# DPA

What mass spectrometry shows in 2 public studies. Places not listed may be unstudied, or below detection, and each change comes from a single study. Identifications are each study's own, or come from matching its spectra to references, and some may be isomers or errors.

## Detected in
blood plasma (Homo sapiens): 2 studies
blood serum (Homo sapiens): 1 study
RAW264.7 cells (Mus musculus): 1 study